Title: Arabidopsis thaliana PRP38 (Pre-mRNA-splicing factor 38)

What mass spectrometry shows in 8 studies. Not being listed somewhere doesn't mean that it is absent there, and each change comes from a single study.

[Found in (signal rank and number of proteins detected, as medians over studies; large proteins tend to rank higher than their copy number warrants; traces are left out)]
- seed — #3000 of 7800 (1 study)
- whole plant — #4000 of 10000 (1 study)

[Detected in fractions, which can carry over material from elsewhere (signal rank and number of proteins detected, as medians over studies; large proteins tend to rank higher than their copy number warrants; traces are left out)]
- cultured cells, clathrin-coated vesicles — #700 of 3400 (1 study)

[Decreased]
- imbibed (48 h) vs after-ripened seeds, monosomal fraction [seeds of Arabidopsis thaliana accession Cvi-0]: quantified only in Cvi AR mono (n=3)
- nitrogen starvation vs control with nitrogen [Arabidopsis thaliana Col-0 plants]: 2.3× (n=4)

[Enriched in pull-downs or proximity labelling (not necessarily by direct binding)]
- GBPL3-TurboID-3HA pull-down vs wild-type control pull-down [streptavidin pull-downs from biotin-treated 7-day-old Arabidopsis thaliana seedlings]: quantified only in GBPL3 bait (n=2)
- ACINUS-TurboID vs TurboID-YFP control [streptavidin pull-downs from 10-day-old Arabidopsis thaliana seedlings]: 16× (n=3)
- ACINUSΔRSB-TurboID vs TurboID-YFP control [streptavidin pull-downs from 10-day-old Arabidopsis thaliana seedlings]: 2.3× (n=3)
- PININ-TurboID vs TurboID-YFP control [streptavidin pull-downs from 10-day-old Arabidopsis thaliana seedlings]: 11× (n=3)
- SR45-TurboID vs TurboID-YFP control [streptavidin pull-downs from 10-day-old Arabidopsis thaliana seedlings]: 15× (n=3)
- RSB-TurboID pull-down vs YFP-TurboID control [streptavidin pull-downs from biotin-treated Arabidopsis thaliana seedlings expressing TurboID fusions]: 4.7× (n=3)